Tc00.1047053504121.30, 60S ribosomal protein L4, putative in Trypanosoma cruzi [Q4CQW2]

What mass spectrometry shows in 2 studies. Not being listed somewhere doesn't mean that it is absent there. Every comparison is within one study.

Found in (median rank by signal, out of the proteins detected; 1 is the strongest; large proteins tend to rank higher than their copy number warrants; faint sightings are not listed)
- amastigotes | rank 91 of 4700 (1 study)
- cultured cells | rank 91 of 1900 (1 study)
- cultured cells | rank 99 of 1900 (1 study)
- trypomastigotes | rank 170 of 3400 (1 study)
- epimastigotes | rank 390 of 7500 (1 study)